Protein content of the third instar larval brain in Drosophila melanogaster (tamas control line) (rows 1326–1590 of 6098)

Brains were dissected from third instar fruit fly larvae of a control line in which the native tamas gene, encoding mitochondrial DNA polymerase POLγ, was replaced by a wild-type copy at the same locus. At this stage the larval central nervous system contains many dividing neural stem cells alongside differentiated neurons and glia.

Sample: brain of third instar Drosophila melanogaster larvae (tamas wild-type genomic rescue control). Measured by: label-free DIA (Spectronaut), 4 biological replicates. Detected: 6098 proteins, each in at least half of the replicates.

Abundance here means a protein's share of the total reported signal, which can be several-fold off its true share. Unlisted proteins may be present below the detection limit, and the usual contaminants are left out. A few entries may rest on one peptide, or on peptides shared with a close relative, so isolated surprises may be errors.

Ttc1 (Tetratricopeptide repeat protein 1): 110 ppm; pum (Maternal protein pumilio): 110 ppm; arm (Armadillo segment polarity protein): 110 ppm; woc (Without children, isoform E): 110 ppm; spok (Spookier): 110 ppm; Atox1 (Antioxidant 1 copper chaperone, isoform B): 110 ppm; Rbp (RIM-binding protein, isoform G): 110 ppm; comt (Vesicle-fusing ATPase 1): 110 ppm; Su(fu) (Suppressor of fused homolog): 110 ppm; BcDNA:RH70879 (GEO08457p1): 110 ppm; Cpr (NADPH--cytochrome P450 reductase): 110 ppm; Nup160 (Nuclear pore complex protein Nup160 homolog): 110 ppm; Msp300 (Muscle-specific protein 300 kDa, isoform G): 110 ppm; Npl4 (Nuclear protein localization protein 4 homolog): 110 ppm; l(2)37Bb (FAD-dependent oxidoreductase domain-containing protein 1 homolog): 110 ppm; CSN3 (COP9 signalosome complex subunit 3): 110 ppm; Dmel\CG1607 (GH11014p): 110 ppm; mora (Cysteine and histidine-rich domain-containing protein morgana): 110 ppm; goe (Protein gone early): 110 ppm; Edc3 (Enhancer of mRNA-decapping protein 3): 110 ppm.
RnpS1 (LD23870p): 110 ppm; msn (Misshapen, isoform A): 110 ppm; Cap-D2 (Condensin complex subunit 1): 100 ppm; spidey (RH59310p): 100 ppm; lds (Transcription termination factor 2): 100 ppm; msps (Protein mini spindles): 100 ppm; Rpe (Ribulose-phosphate 3-epimerase): 100 ppm; LamC (Lamin-C): 100 ppm; rhea (Rhea, isoform B): 100 ppm; Roe1 (GrpE protein homolog, mitochondrial): 100 ppm; AP-2mu (Adaptor protein complex 2, mu subunit, isoform A): 100 ppm; primo-1 (Low molecular weight phosphotyrosine protein phosphatase 1): 100 ppm; CIAPIN1 (Anamorsin homolog): 100 ppm; faf (Probable ubiquitin carboxyl-terminal hydrolase FAF): 100 ppm; Vps28 (Vacuolar protein sorting-associated protein 28 homolog): 100 ppm; CG7483 (Eukaryotic initiation factor 4A-III): 100 ppm; cpa (F-actin-capping protein subunit alpha): 100 ppm; ball (Nucleosomal histone kinase 1): 100 ppm; Rrp1 (Recombination repair protein 1): 100 ppm; ttm50 (Mitochondrial import inner membrane translocase subunit TIM50-C): 100 ppm.
CoRest (REST corepressor): 100 ppm; PRL-1 (PRL-1 phosphatase): 100 ppm; BEAF-32 (Boundary element associated factor): 100 ppm; Adk2 (Adenosine kinase): 100 ppm; Rbp1-like (Rbp1-like, isoform B): 100 ppm; Dmel\CG32638 (FI19011p1): 100 ppm; Acsf2 (Medium-chain acyl-CoA ligase ACSF2, mitochondrial): 100 ppm; mask (Ankyrin repeat and KH domain-containing protein mask): 100 ppm; CSN4 (COP9 signalosome complex subunit 4): 100 ppm; Nsun2 (tRNA (cytosine(34)-C(5))-methyltransferase): 100 ppm; pins (LD33695p): 100 ppm; Dmel\CG6178 (Luciferin 4-monooxygenase): 100 ppm; SLIRP1 (GEO13361p1): 100 ppm; CASK (Peripheral plasma membrane protein CASK): 100 ppm; cer (Crammer): 100 ppm; dock (SH2/SH3 adapter protein dreadlocks): 100 ppm; Dmel\CG14712 (LD43047p): 100 ppm; Su(var)2-10 (Suppressor of variegation 2-10, isoform L): 100 ppm; E(bx) (Nucleosome-remodeling factor subunit NURF301): 100 ppm; lqf (Liquid facets, isoform F): 100 ppm.
Dmel\CG7656 (Uncharacterized protein, isoform A): 100 ppm; pit (Probable ATP-dependent RNA helicase pitchoune): 100 ppm; Wdfy2 (LD41958p): 100 ppm; anon2A5 (RE28913p): 100 ppm; Dmel\CG13917 (GH15728p): 100 ppm; Pak3 (Non-specific serine/threonine protein kinase): 100 ppm; Pp1-87B (Serine/threonine-protein phosphatase alpha-2 isoform): 100 ppm; colt (Congested-like trachea protein): 100 ppm; Orcokinin (GEO08248p1): 100 ppm; Cyp6g2 (Probable cytochrome P450 6g2): 100 ppm; RhoGAPp190 (Rho GTPase activating protein p190, isoform F): 100 ppm; ste24a (CAAX prenyl protease): 100 ppm; Picot (Putative inorganic phosphate cotransporter): 100 ppm; Naus (CTTNBP2 N-terminal-like protein): 99 ppm; Yip1d1 (Protein YIPF): 99 ppm; msi (LD31631p): 99 ppm; SC35 (LD32469p): 99 ppm; Mcr (LD23292p): 99 ppm; mRpS22 (GH07821p): 99 ppm; CG14729 (RNA helicase aquarius): 99 ppm.
Caper (Caper, isoform A): 99 ppm; Vps13 (Intermembrane lipid transfer protein Vps13): 99 ppm; Ulp1 (GH15225p): 99 ppm; Rbp6 (RNA-binding protein Musashi homolog Rbp6): 99 ppm; Srp54 (LD29830p): 99 ppm; Tom6 (GEO13367p1): 99 ppm; cyri (GH09096p): 99 ppm; bur (Glutamine amidotransferase): 99 ppm; Fuca (Putative alpha-L-fucosidase): 99 ppm; EloC (Elongin-C): 99 ppm; unk (RING finger protein unkempt): 99 ppm; beta-PheRS (Phenylalanine--tRNA ligase beta subunit): 98 ppm; veli (Protein lin-7 homolog): 98 ppm; Dmel\CG4849 (116 kDa U5 small nuclear ribonucleoprotein component): 98 ppm; Dab (Protein disabled): 98 ppm; Usp10 (ubiquitinyl hydrolase 1): 98 ppm; CG11007 (Thioredoxin-related transmembrane protein 2 homolog): 98 ppm; cin (Molybdenum cofactor synthesis protein cinnamon): 98 ppm; Bsg (Basigin, isoform G): 98 ppm; CG10162 (Tr-type G domain-containing protein): 98 ppm.
Dmel\CG13801 (IP12954p): 97 ppm; Syb (Synaptobrevin): 97 ppm; Ssdp (Sequence-specific single-stranded DNA-binding protein, isoform D): 97 ppm; Dmel\CG18787 (C3H1-type domain-containing protein): 97 ppm; CG4196 (Uncharacterized protein, isoform D): 97 ppm; Ufd1 (Ubiquitin fusion degradation protein 1 homolog): 97 ppm; ArfGAP1 (ADP-ribosylation factor GTPase activating protein 1, isoform B): 97 ppm; Dmel\CG8460 (Chitinase domain-containing protein 1): 97 ppm; mRpL39 (Large ribosomal subunit protein mL39): 97 ppm; Mtr4 (RNA helicase): 97 ppm; Treh (Trehalase): 97 ppm; ND-B16.6 (NADH dehydrogenase [ubiquinone] 1 alpha subcomplex subunit 13): 97 ppm; Urm1 (Ubiquitin-related modifier 1 homolog): 96 ppm; Col4a1 (Collagen alpha-1(IV) chain): 96 ppm; Dmel\CG4382 (FI17410p1): 96 ppm; Rab5 (Ras-related protein Rab5): 96 ppm; Dmel\CG31195 (MIP05539p): 96 ppm; Sec15 (Exocyst complex component 6): 96 ppm; P5cr (Pyrroline-5-carboxylate reductase): 96 ppm; Gcat (2-amino-3-ketobutyrate coenzyme A ligase, mitochondrial): 96 ppm.
CREG (Cellular repressor of E1A-stimulated genes, isoform A): 96 ppm; Sap130 (Sin3A-associated protein 130, isoform F): 96 ppm; M1BP (LD30467p): 96 ppm; Papss (3'-phosphoadenosine-5'-phosphosulfate synthase): 96 ppm; l(2)34Fd (Nucleolar protein 10): 96 ppm; brp (Bruchpilot, isoform J): 96 ppm; CycY (Cyclin Y, isoform A): 96 ppm; CG3107 (Presequence protease, mitochondrial): 95 ppm; Marf (Transmembrane GTPase Marf): 95 ppm; Kap-alpha1 (Importin subunit alpha): 95 ppm; mtd (Mustard, isoform V): 95 ppm; Rrp40 (Exosome complex component RRP40): 94 ppm; Syx1A (Syntaxin-1A): 94 ppm; Esyt2 (Extended synaptotagmin-like protein 2, isoform C): 94 ppm; sro (Short-chain dehydrogenase/reductase): 94 ppm; GCS2beta (Glucosidase 2 subunit beta): 94 ppm; Arpc5 (Actin-related protein 2/3 complex subunit 5): 94 ppm; wuho (tRNA (guanine-N(7)-)-methyltransferase non-catalytic subunit wuho): 94 ppm; Fbp1 (Fat-body protein 1): 94 ppm; CG5641 (Interleukin enhancer-binding factor 2 homolog): 94 ppm.
Aralar (Electrogenic aspartate/glutamate antiporter Aralar, mitochondrial): 94 ppm; eIF3j (Eukaryotic translation initiation factor 3 subunit J): 94 ppm; homer (Homer, isoform E): 94 ppm; jbug (Jitterbug, isoform N): 94 ppm; Dmel\CG6195 (AT06125p): 93 ppm; Tlk (Tousled-like kinase, isoform O): 93 ppm; mute (Muscle wasted, isoform C): 93 ppm; Pp2B-14D (Serine/threonine-protein phosphatase 2B catalytic subunit 2): 93 ppm; AdSL (Adenylosuccinate lyase): 93 ppm; tho2 (THO complex subunit 2): 93 ppm; CG6693 (J domain-containing protein CG6693): 93 ppm; Sym (Symplekin): 93 ppm; RpL37A (Large ribosomal subunit protein eL43): 93 ppm; Arp2 (Actin-related protein 2): 93 ppm; LSm1 (U6 snRNA-associated Sm-like protein LSm1): 93 ppm; rig (Gem-associated protein 5): 93 ppm; Pop2 (CCR4-NOT transcription complex subunit 7): 93 ppm; Dmel\CG3548 (Regulatory protein zeste): 93 ppm; RhoU (RhoU, isoform B): 92 ppm; MTA1-like (Metastasis associated 1-like, isoform A): 92 ppm.
Rga (Regulator of gene activity): 92 ppm; AIMP3 (AaRS-interacting multifunctional protein 3): 92 ppm; Uck (Uridine-cytidine kinase): 92 ppm; CG7611 (WD repeat-containing protein 26 homolog): 92 ppm; Dmel\CG7519 (RE39629p): 92 ppm; epsilonCOP (Coatomer subunit epsilon): 91 ppm; pdgy (Luciferin 4-monooxygenase): 91 ppm; Acn (Acinus, isoform A): 91 ppm; Lnpk (Endoplasmic reticulum junction formation protein lunapark): 91 ppm; Cypl (Peptidyl-prolyl cis-trans isomerase): 91 ppm; Lasp (LIM and SH3 domain protein Lasp): 91 ppm; fbl (Fumble, isoform B): 91 ppm; Dlic (Dynein light intermediate chain): 91 ppm; DCP1 (Decapping protein 1, isoform A): 91 ppm; Tmem70 (Transmembrane protein 70 homolog, mitochondrial): 91 ppm; Dmel\CG17816 (Nuclear protein MDM1): 91 ppm; Dmel\CG32017 (FI18814p1): 90 ppm; HP1b (FI06908p): 90 ppm; Dmel\CG6218 (GlcNAc kinase): 90 ppm; par-1 (Non-specific serine/threonine protein kinase): 90 ppm.
CSN6 (COP9 signalosome complex subunit 6): 90 ppm; MAP1A (Methionine aminopeptidase): 90 ppm; CG11334 (Methylthioribose-1-phosphate isomerase): 90 ppm; PP2C (GM14138p): 90 ppm; BcDNA:RE20991 (Galectin): 90 ppm; Rab18 (GH11193p): 90 ppm; BuGZ (Bub3 interacting GLEBS and zinc finger domain protein, isoform A): 90 ppm; polo (Serine/threonine-protein kinase polo): 90 ppm; Dmel\CG3226 (Calcyclin-binding protein): 90 ppm; Stt3A (Dolichyl-diphosphooligosaccharide--protein glycotransferase): 89 ppm; Cbs (Cystathionine beta-synthase): 89 ppm; Dmel\CG11964 (LD41978p): 89 ppm; Spg7 (Paraplegin, isoform A): 89 ppm; UQCR-6.4 (GEO11443p1): 89 ppm; Dmel\CG34132 (Mitochondrial import inner membrane translocase subunit): 89 ppm; APP-BP1 (Nedd8-activating enzyme E1 regulatory subunit): 89 ppm; rush (Pleckstrin homology domain-containing family F member 1 homolog): 89 ppm; nrm (Nurim homolog): 88 ppm; cu (Nocturnin): 88 ppm; Ndg (Nidogen): 88 ppm.
Hexo2 (Beta-N-acetylhexosaminidase): 88 ppm; Septin1 (Septin-1): 88 ppm; Inx3 (Innexin inx3): 88 ppm; Piezo (Piezo-type mechanosensitive ion channel component): 88 ppm; Vha36-1 (V-type proton ATPase subunit D 1): 88 ppm; Spt6 (Transcription elongation factor SPT6): 88 ppm; Dmel\CG1902 (SD04017p): 88 ppm; PIG-T (Phosphatidylinositol glycan anchor biosynthesis class T): 88 ppm; Dmel\CG8578 (LD07988p): 88 ppm; Yod1 (Ubiquitin thioesterase Otu1): 87 ppm; Srrm1 (Serine/arginine repetitive matrix protein 1): 87 ppm; Sec31 (Secretory 31, isoform A): 87 ppm; Crk (Adapter molecule Crk): 87 ppm; CG11625 (Uncharacterized protein, isoform C): 87 ppm; Dmel\CG9330 (ATP-binding cassette sub-family F member 3): 87 ppm; et (Eye transformer, isoform C): 87 ppm; ImpE1 (Ecdysone-inducible gene E1, isoform A): 87 ppm; ps (RNA-binding protein Pasilla): 87 ppm; Rab3 (Ras-related protein Rab-3): 87 ppm; Adf1 (Transcription factor Adf-1): 87 ppm.
Smyd4-4 (Protein-lysine N-methyltransferase SMYD4): 87 ppm; Prat (Amidophosphoribosyltransferase): 87 ppm; AP-2sigma (AP complex subunit sigma): 87 ppm; eIF6 (Eukaryotic translation initiation factor 6): 87 ppm; Grx1 (Glutaredoxin-2, mitochondrial): 87 ppm; Nup214 (Nuclear pore complex protein Nup214): 87 ppm; Sqor (Sulfide:quinone oxidoreductase, mitochondrial): 86 ppm; Acat2 (Uncharacterized protein): 86 ppm; Dmel\CG12531 (Uncharacterized protein, isoform B): 86 ppm; mRpS23 (Mitochondrial ribosomal protein S23): 86 ppm; rumi (O-glucosyltransferase rumi): 86 ppm; CycB (G2/mitotic-specific cyclin-B): 86 ppm; gig (Gigas, isoform B): 86 ppm; Nup107 (Nuclear pore complex protein Nup107): 86 ppm; MED16 (Mediator of RNA polymerase II transcription subunit 16): 86 ppm; Dmel\CG7556 (GH07340p): 86 ppm; RpL24-like (Probable ribosome biogenesis protein RLP24): 86 ppm; Dmel\CG7997 (Alpha-galactosidase): 86 ppm; Ddc (Aromatic-L-amino-acid decarboxylase): 86 ppm; Septin4 (Septin): 85 ppm.
Dmel\CG13887 (Endoplasmic reticulum transmembrane protein): 85 ppm; LSm3 (U6 snRNA-associated Sm-like protein LSm3): 85 ppm; fs(1)h (Homeotic protein female sterile): 85 ppm; Dmel\CG15111 (2-arachidonoylglycerol hydrolase ABHD12): 85 ppm; eIF2Bepsilon (eIF-2B GDP-GTP exchange factor subunit epsilon): 85 ppm; Pits (Protein interacting with Ttk69 and Sin3A, isoform D): 85 ppm; Polr2C (DNA-directed RNA polymerase II subunit RPB3): 85 ppm; mge (Mitochondrial import receptor subunit TOM22 homolog): 85 ppm; NO66 (Bifunctional lysine-specific demethylase and histidyl-hydroxylase NO66): 85 ppm; ctrip (E3 ubiquitin-protein ligase TRIP12): 85 ppm; ND-SGDH (Complex I-SGDH): 84 ppm; CG5356 (U6 snRNA-associated Sm-like protein LSm4): 84 ppm; Dmel\CG8086 (Uncharacterized protein, isoform G): 84 ppm; BCL7-like (BCL7-like): 84 ppm; Pgm2a (Phosphoglucomutase 2a): 84 ppm; CG1218 (Histone PARylation factor 1-like): 84 ppm; Nubp1 (Cytosolic Fe-S cluster assembly factor Nubp1 homolog): 84 ppm; mRpS30 (GH05406p): 84 ppm; Ip259 (Ribosome biogenesis protein NSA2 homolog): 83 ppm; CG34039-RA (IP19808p): 83 ppm.
Zasp52 (PDZ and LIM domain protein Zasp): 83 ppm; Dmel\CG9667 (Uncharacterized protein, isoform B): 83 ppm; rb (AP-3 complex subunit beta): 83 ppm; Coprox (Oxygen-dependent coproporphyrinogen-III oxidase): 83 ppm; Adgf-A (Adenosine deaminase): 83 ppm.